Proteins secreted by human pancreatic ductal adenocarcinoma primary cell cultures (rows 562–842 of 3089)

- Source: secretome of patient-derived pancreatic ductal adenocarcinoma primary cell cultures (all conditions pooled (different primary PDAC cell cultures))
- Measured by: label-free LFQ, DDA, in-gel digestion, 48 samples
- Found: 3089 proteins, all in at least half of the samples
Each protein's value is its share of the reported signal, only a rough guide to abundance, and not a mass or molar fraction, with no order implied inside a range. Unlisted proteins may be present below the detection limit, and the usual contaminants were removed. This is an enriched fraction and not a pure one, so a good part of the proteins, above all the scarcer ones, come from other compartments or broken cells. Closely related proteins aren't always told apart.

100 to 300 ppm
Symbol	Description	Usual location
ABHD14B	Putative protein-lysine deacylase ABHD14B	cytoplasm and nucleus
ACAP1	Arf-GAP with coiled-coil, ANK repeat and PH domain-containing protein 1	recycling endosome membrane
ACO1	Cytoplasmic aconitate hydratase	cytoplasm and cytosol
ACOT7	Cytosolic acyl coenzyme A thioester hydrolase	cytoplasm and cytosol
ACP1	Low molecular weight phosphotyrosine protein phosphatase	cytoplasm
ACTL6A	Actin-like protein 6A	nucleus
ACTR1A	Alpha-centractin	cytoplasm and cytoskeleton
ACY1	Aminoacylase-1	cytoplasm
ADAM9	Disintegrin and metalloproteinase domain-containing protein 9	cell membrane and secreted
ADSL	Adenylosuccinate lyase	
ADSS2	Adenylosuccinate synthetase isozyme 2	cytoplasm and mitochondrion
AGR2	Anterior gradient protein 2 homolog	secreted and endoplasmic reticulum
AIFM1	Apoptosis-inducing factor 1, mitochondrial	mitochondrion and cytoplasm
AK1	Adenylate kinase isoenzyme 1	cytoplasm
AKAP8	A-kinase anchor protein 8	nucleus and nucleolus
ALDH1A3	Retinaldehyde dehydrogenase 3	cytoplasm
ALDH9A1	4-trimethylaminobutyraldehyde dehydrogenase	cytoplasm and cytosol
ALYREF	THO complex subunit 4	nucleus and cytoplasm
ANXA5	Annexin A5	
AP2B1	AP-2 complex subunit beta	cell membrane and membrane
ARPC4	Actin-related protein 2/3 complex subunit 4	cytoplasm and cytoskeleton
ASAH1	Acid ceramidase	lysosome and secreted
ASS1	Argininosuccinate synthase	cytoplasm and cytosol
ATP6AP1	V-type proton ATPase subunit S1	endoplasmic reticulum and cytoplasmic vesicle
B4GALT1	Beta-1,4-galactosyltransferase 1	Golgi and cell membrane
BGN	Biglycan	secreted and extracellular space
BLVRA	Biliverdin reductase A	cytoplasm and cytosol
BPNT1	3'(2'),5'-bisphosphate nucleotidase 1	
BTF3	Transcription factor BTF3	cytoplasm and nucleus
C11orf54	Ester hydrolase C11orf54	nucleus and cytoplasm
C1QBP	Complement component 1 Q subcomponent-binding protein, mitochondrial	mitochondrion and nucleus
CANT1	Soluble calcium-activated nucleotidase 1	endoplasmic reticulum and Golgi
CAPNS1	Calpain small subunit 1	cytoplasm and cell membrane
CAPRIN1	Caprin-1	cytoplasm and cytoplasmic ribonucleoprotein granule
CAPZA2	F-actin-capping protein subunit alpha-2	
CARS1	Cysteine--tRNA ligase, cytoplasmic	cytoplasm
CBX5	Chromobox protein homolog 5	nucleus and chromosome
CCN2	CCN family member 2	secreted and extracellular space
CDA	Cytidine deaminase	
CDC42	Cell division control protein 42 homolog	cell membrane and cytoplasm
CFH	Complement factor H	secreted
CFL2	Cofilin-2	nucleus and cytoplasm
CHORDC1	Cysteine and histidine-rich domain-containing protein 1	
CKMT1A	Creatine kinase U-type, mitochondrial	mitochondrion
CLU	Clusterin	secreted and cytoplasm
CNPY2	Protein canopy homolog 2	endoplasmic reticulum
COL2A1	Collagen alpha-1(II) chain	secreted and extracellular space
COPB2	Coatomer subunit beta'	cytoplasm and cytosol
COPE	Coatomer subunit epsilon	cytoplasm and Golgi
COPG1	Coatomer subunit gamma-1	cytoplasm and Golgi
COX17	Cytochrome c oxidase copper chaperone	mitochondrion and cytoplasm
CRYZ	Quinone oxidoreductase	cytoplasm
CSE1L	Exportin-2	cytoplasm and nucleus
CSRP1	Cysteine and glycine-rich protein 1	nucleus
CTBS	Di-N-acetylchitobiase	lysosome
CTNNA1	Catenin alpha-1	cytoplasm and cytoskeleton
CTSV	Cathepsin L2	lysosome
CYRIB	CYFIP-related Rac1 interactor B	membrane and mitochondrion
CZIB	CXXC motif containing zinc binding protein	
DCTN2	Dynactin subunit 2	cytoplasm and cytoskeleton
DDX1	ATP-dependent RNA helicase DDX1	nucleus and cytoplasm
DDX21	Nucleolar RNA helicase 2	nucleus and nucleolus
DNAJB11	DnaJ homolog subfamily B member 11	endoplasmic reticulum
DNASE2	Deoxyribonuclease-2-alpha	lysosome
DNPEP	Aspartyl aminopeptidase	cytoplasm
DYNC1H1	Cytoplasmic dynein 1 heavy chain 1	cytoplasm and cytoskeleton
DYNLL1	Dynein light chain 1, cytoplasmic	cytoplasm and cytoskeleton
ECHS1	Enoyl-CoA hydratase, mitochondrial	mitochondrion
ECM1	Extracellular matrix protein 1	secreted and extracellular space
EDF1	Endothelial differentiation-related factor 1	cytoplasm and nucleus
EEA1	Early endosome antigen 1	cytoplasm and early endosome membrane
EFNB2	Ephrin-B2	cell membrane and cell junction
EHD2	EH domain-containing protein 2	cell membrane and membrane
EIF1	Eukaryotic translation initiation factor 1	cytoplasm
EIF1AX/EIF1AY	Eukaryotic translation initiation factor 1A, X-chromosomal	cytoplasm
EIF2S1	Eukaryotic translation initiation factor 2 subunit 1	cytoplasm and stress granule
EIF2S2	Eukaryotic translation initiation factor 2 subunit 2	cytoplasm and cytosol
EIF3D	Eukaryotic translation initiation factor 3 subunit D	cytoplasm
EIF3G	Eukaryotic translation initiation factor 3 subunit G	cytoplasm and nucleus
EIF3H	Eukaryotic translation initiation factor 3 subunit H	cytoplasm
EIF4G1	Eukaryotic translation initiation factor 4 gamma 1	cytoplasm and nucleus
EIF6	Eukaryotic translation initiation factor 6	cytoplasm and nucleus
ELOB	Elongin-B	nucleus
EML2	Echinoderm microtubule-associated protein-like 2	cytoplasm and cytoskeleton
ERP44	Endoplasmic reticulum resident protein 44	endoplasmic reticulum
ETF1	Eukaryotic peptide chain release factor subunit 1	cytoplasm
EWSR1	RNA-binding protein EWS	nucleus and cytoplasm
F11R	Junctional adhesion molecule A	cell junction and tight junction
FAHD1	Oxaloacetate tautomerase FAHD1, mitochondrial	mitochondrion and cytoplasm
FARSA	Phenylalanine--tRNA ligase alpha subunit	cytoplasm
FARSB	Phenylalanine--tRNA ligase beta subunit	cytoplasm
FDPS	Farnesyl pyrophosphate synthase	cytoplasm
FSTL3	Follistatin-related protein 3	secreted and nucleus
FTL	Ferritin light chain	cytoplasmic vesicle and autophagosome
FUBP1	Far upstream element-binding protein 1	nucleus
GAA	Lysosomal alpha-glucosidase	lysosome
GALNS	N-acetylgalactosamine-6-sulfatase	lysosome
GCLC	Glutamate--cysteine ligase catalytic subunit	
GCSH	Glycine cleavage system H protein, mitochondrial	mitochondrion
GFUS	GDP-L-fucose synthase	
GLUL	Glutamine synthetase	cytoplasm and cytosol
GMFB	Glia maturation factor beta	
GMPS	GMP synthase [glutamine-hydrolyzing]	cytoplasm and cytosol
GNB1	Guanine nucleotide-binding protein G(I)/G(S)/G(T) subunit beta-1	
GNPNAT1	Glucosamine 6-phosphate N-acetyltransferase	Golgi and endosome membrane
GRHPR	Glyoxylate reductase/hydroxypyruvate reductase	
GSPT1	Eukaryotic peptide chain release factor GTP-binding subunit ERF3A	
GSTM3	Glutathione S-transferase Mu 3	cytoplasm
GYG1	Glycogenin-1	cytoplasm and nucleus
H1-2	Histone H1.2	nucleus and chromosome
H3C15/H3-3A	Histone H3.2	nucleus and chromosome
HADH	Hydroxyacyl-coenzyme A dehydrogenase, mitochondrial	mitochondrion
HAGH	Hydroxyacylglutathione hydrolase, mitochondrial	mitochondrion and cytoplasm
HEBP2	Heme-binding protein 2	cytoplasm and mitochondrion
HIBCH	3-hydroxyisobutyryl-CoA hydrolase, mitochondrial	mitochondrion
HMGB3	High mobility group protein B3	nucleus and chromosome
HMGN1	Non-histone chromosomal protein HMG-14	nucleus and cytoplasm
HNRNPDL	Heterogeneous nuclear ribonucleoprotein D-like	nucleus and cytoplasm
HNRNPH1	Heterogeneous nuclear ribonucleoprotein H	nucleus and nucleoplasm
HNRNPR	Heterogeneous nuclear ribonucleoprotein R	nucleus and microsome
HNRNPUL2	Heterogeneous nuclear ribonucleoprotein U-like protein 2	nucleus
IGFBP2	Insulin-like growth factor-binding protein 2	secreted
IMPA1	Inositol monophosphatase 1	cytoplasm
IMPDH2	Inosine-5'-monophosphate dehydrogenase 2	cytoplasm and nucleus
IMUP	Immortalization up-regulated protein	nucleus
ITGA3	Integrin alpha-3	cell membrane and cell projection
ITM2B	Integral membrane protein 2B	Golgi and cell membrane
JPT2	Jupiter microtubule associated homolog 2	cytoplasm and nucleus
KHDRBS1	KH domain-containing, RNA-binding, signal transduction-associated protein 1	nucleus and cytoplasm
KIF5B	Kinesin-1 heavy chain	cytoplasm and cytoskeleton
KLK10	Kallikrein-10	secreted
LACTB2	Endoribonuclease LACTB2	mitochondrion
LAMA4	Laminin subunit alpha-4	secreted and extracellular space
LDLR	Low-density lipoprotein receptor	cell membrane and membrane
LMNB2	Lamin-B2	nucleus
LRRC59	Leucine-rich repeat-containing protein 59	microsome membrane and endoplasmic reticulum
LRRFIP1	Leucine-rich repeat flightless-interacting protein 1	nucleus and cytoplasm
LSM2	U6 snRNA-associated Sm-like protein LSm2	nucleus
MAGED2	Melanoma-associated antigen D2	
MAGOHB	Protein mago nashi homolog 2	nucleus
MAP4K4	Mitogen-activated protein kinase kinase kinase kinase 4	cytoplasm
MAT2B	Methionine adenosyltransferase 2 subunit beta	
MCFD2	Multiple coagulation factor deficiency protein 2	endoplasmic reticulum and Golgi
MINPP1	Multiple inositol polyphosphate phosphatase 1	endoplasmic reticulum and secreted
MIX23	Protein MIX23	
MTDH	Protein LYRIC	endoplasmic reticulum and nucleus
NAP1L4	Nucleosome assembly protein 1-like 4	nucleus and cytoplasm
NDUFAB1	Acyl carrier protein, mitochondrial	mitochondrion
NHERF1	Na(+)/H(+) exchange regulatory cofactor NHE-RF1	cytoplasm and apical cell membrane
NIBAN2	Protein Niban 2	cytoplasm and cytosol
NID1	Nidogen-1	secreted and extracellular space
NIF3L1	NIF3-like protein 1	cytoplasm and nucleus
NRP1	Neuropilin-1	secreted and mitochondrion
NSFL1C	NSFL1 cofactor p47	nucleus and Golgi
NT5E	5'-nucleotidase	cell membrane
NUCB2	Nucleobindin-2	Golgi and membrane
NUMA1	Nuclear mitotic apparatus protein 1	nucleus and nucleoplasm
PCBP2	Poly(rC)-binding protein 2	nucleus and cytoplasm
PDLIM5	PDZ and LIM domain protein 5	postsynaptic density and presynapse
PEA15	Astrocytic phosphoprotein PEA-15	cytoplasm
PFAS	Phosphoribosylformylglycinamidine synthase	cytoplasm
PFDN2	Prefoldin subunit 2	nucleus and cytoplasm
PFDN5	Prefoldin subunit 5	nucleus and cytoplasm
PHPT1	14 kDa phosphohistidine phosphatase	cytoplasm
PIN4	Peptidyl-prolyl cis-trans isomerase NIMA-interacting 4	nucleus and nucleolus
PLBD1	Phospholipase B-like 1	lysosome
PLBD2	Putative phospholipase B-like 2	lysosome
PLXNB2	Plexin-B2	cell membrane
PNPO	Pyridoxine-5'-phosphate oxidase	
POFUT1	GDP-fucose protein O-fucosyltransferase 1	endoplasmic reticulum
POP1	Ribonucleases P/MRP protein subunit POP1	nucleus and nucleolus
PPIF	Peptidyl-prolyl cis-trans isomerase F, mitochondrial	mitochondrion
PPM1G	Protein phosphatase 1G	cytoplasm and membrane
PPP2CA	Serine/threonine-protein phosphatase 2A catalytic subunit alpha isoform	cytoplasm and nucleus
PPP5C	Serine/threonine-protein phosphatase 5	nucleus and cytoplasm
PPT1	Palmitoyl-protein thioesterase 1	lysosome and secreted
PRCP	Lysosomal Pro-X carboxypeptidase	lysosome
PROCR	Endothelial protein C receptor	membrane
PRPF19	Pre-mRNA-processing factor 19	nucleus and nucleoplasm
PRRC2A	Protein PRRC2A	cytoplasm and nucleus
PSMB8	Proteasome subunit beta type-8	cytoplasm and nucleus
PSMC1	26S proteasome regulatory subunit 4	cytoplasm and nucleus
PSMC3	26S proteasome regulatory subunit 6A	cytoplasm and nucleus
PSMC4	26S proteasome regulatory subunit 6B	cytoplasm and nucleus
PSMC5	26S proteasome regulatory subunit 8	cytoplasm and nucleus
PSMC6	26S proteasome regulatory subunit 10B	cytoplasm and nucleus
PSMD1	26S proteasome non-ATPase regulatory subunit 1	
PSMD3	26S proteasome non-ATPase regulatory subunit 3	
PSMD6	26S proteasome non-ATPase regulatory subunit 6	
PSMD7	26S proteasome non-ATPase regulatory subunit 7	
PTGR1	Prostaglandin reductase 1	cytoplasm
PTPA	Serine/threonine-protein phosphatase 2A activator	cytoplasm and nucleus
PTPRK	Receptor-type tyrosine-protein phosphatase kappa	cell junction and adherens junction
PUF60	Poly(U)-binding-splicing factor PUF60	nucleus
PVR	Poliovirus receptor	cell membrane and secreted
RAB1A	Ras-related protein Rab-1A	Golgi and endoplasmic reticulum
RAB3GAP2	Rab3 GTPase-activating protein non-catalytic subunit	cytoplasm and endoplasmic reticulum
RAB7A	Ras-related protein Rab-7a	cytoplasmic vesicle and phagosome membrane
RAC1/RAC3	Ras-related C3 botulinum toxin substrate 1	cell membrane and melanosome
RHOA	Transforming protein RhoA	cell membrane and cytoplasm
RNF213	E3 ubiquitin-protein ligase RNF213	cytoplasm and cytosol
RO60	RNA-binding protein RO60	cytoplasm
RPL17	Large ribosomal subunit protein uL22	cytoplasm
RPL19	Large ribosomal subunit protein eL19	cytoplasm
RPL22	Large ribosomal subunit protein eL22	cytoplasm
RPL23A	Large ribosomal subunit protein uL23	cytoplasm and nucleus
RPL3	Large ribosomal subunit protein uL3	nucleus and nucleolus
RPL6	Large ribosomal subunit protein eL6	cytoplasm and cytosol
RPL7A	Large ribosomal subunit protein eL8	cytoplasm
RPL8	Large ribosomal subunit protein uL2	cytoplasm
RPS10	Small ribosomal subunit protein eS10	cytoplasm and nucleus
RPS14	Small ribosomal subunit protein uS11	cytoplasm and nucleus
RPS15	Small ribosomal subunit protein uS19	cytoplasm
RPS16	Small ribosomal subunit protein uS9	cytoplasm and nucleus
RPS18	Small ribosomal subunit protein uS13	cytoplasm
RPS2	Small ribosomal subunit protein uS5	cytoplasm and nucleus
RPS20	Small ribosomal subunit protein uS10	cytoplasm
RPS4X	Small ribosomal subunit protein eS4, X isoform	cytoplasm and nucleus
RTRAF	RNA transcription, translation and transport factor protein	nucleus and cytoplasm
SAE1	SUMO-activating enzyme subunit 1	nucleus
SAFB	Scaffold attachment factor B1	nucleus
SCRN1	Secernin-1	cytoplasm
SEPHS1	Selenide, water dikinase 1	cell membrane and nucleus
SEPTIN9	Septin-9	cytoplasm and cytoskeleton
SERPINB9	Serpin B9	cytoplasm
SERPINH1	Serpin H1	endoplasmic reticulum
SF3A1	Splicing factor 3A subunit 1	nucleus
SF3A3	Splicing factor 3A subunit 3	nucleus
SF3B1	Splicing factor 3B subunit 1	nucleus
SF3B2	Splicing factor 3B subunit 2	nucleus
SF3B3	Splicing factor 3B subunit 3	nucleus
SH3BGRL	Adapter SH3BGRL	cytoplasm and cytosol
SMAP	Small acidic protein	
SMC1A	Structural maintenance of chromosomes protein 1A	nucleus and chromosome
SNRNP70	U1 small nuclear ribonucleoprotein 70 kDa	nucleus and nucleoplasm
SNRPB/SNRPN	Small nuclear ribonucleoprotein-associated proteins B and B'	cytoplasm and cytosol
SNRPD1	Small nuclear ribonucleoprotein Sm D1	cytoplasm and cytosol
SNRPE	Small nuclear ribonucleoprotein E	cytoplasm and cytosol
SRGN	Serglycin	cytoplasmic granule and cytolytic granule
SRI	Sorcin	cytoplasm and sarcoplasmic reticulum membrane
SRM	Spermidine synthase	
SRP9	Signal recognition particle 9 kDa protein	cytoplasm
SRSF1	Serine/arginine-rich splicing factor 1	cytoplasm and nucleus
SRSF2	Serine/arginine-rich splicing factor 2	nucleus and nucleoplasm
SSRP1	FACT complex subunit SSRP1	nucleus and nucleolus
SUMF2	Inactive C-alpha-formylglycine-generating enzyme 2	endoplasmic reticulum
SUMO1	Small ubiquitin-related modifier 1	nucleus and cytoplasm
SUPT16H	FACT complex subunit SPT16	nucleus and chromosome
TAF15	TATA-binding protein-associated factor 2N	nucleus and cytoplasm
TARDBP	TAR DNA-binding protein 43	nucleus and cytoplasm
TATDN1	Deoxyribonuclease TATDN1	nucleus
TCEA1	Transcription elongation factor A protein 1	nucleus
TFRC	Transferrin receptor protein 1	cell membrane and melanosome
TGFBI	Transforming growth factor-beta-induced protein ig-h3	secreted and extracellular space
THOP1	Thimet oligopeptidase	cytoplasm
THRAP3	Thyroid hormone receptor-associated protein 3	nucleus and nucleoplasm
TMOD3	Tropomodulin-3	cytoplasm and cytoskeleton
TNPO1	Transportin-1	cytoplasm and nucleus
TPD52L2	Tumor protein D54	
TPP2	Tripeptidyl-peptidase 2	cytoplasm and nucleus
TPR	Nucleoprotein TPR	nucleus and nuclear pore complex
TRIP4	Activating signal cointegrator 1	nucleus and cytoplasm
TSN	Translin	cytoplasm and nucleus
TWF1	Twinfilin-1	cytoplasm and cytoskeleton
TXN2	Thioredoxin, mitochondrial	mitochondrion
TXNL1	Thioredoxin-like protein 1	cytoplasm and nucleus
U2AF2	Splicing factor U2AF 65 kDa subunit	nucleus
UBA2	SUMO-activating enzyme subunit 2	cytoplasm and nucleus
UBE2V2	Ubiquitin-conjugating enzyme E2 variant 2	
UCHL3	Ubiquitin carboxyl-terminal hydrolase isozyme L3	cytoplasm
USP5	Ubiquitin carboxyl-terminal hydrolase 5	cytoplasm and stress granule
VPS29	Vacuolar protein sorting-associated protein 29	cytoplasm and membrane
VPS35	Vacuolar protein sorting-associated protein 35	cytoplasm and membrane
VSTM2L	V-set and transmembrane domain-containing protein 2-like protein	
WARS1	Tryptophan--tRNA ligase, cytoplasmic	cytoplasm
XPNPEP1	Xaa-Pro aminopeptidase 1	cytoplasm and cytosol
XPO1	Exportin-1	cytoplasm and nucleus

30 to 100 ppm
Gene	Name	Usual location
BMP1	Bone morphogenetic protein 1	Golgi and secreted
PGM3	Phosphoacetylglucosamine mutase	
TUBA1A	Tubulin alpha-1A chain	cytoplasm and cytoskeleton
VASP	Vasodilator-stimulated phosphoprotein	cytoplasm and cytoskeleton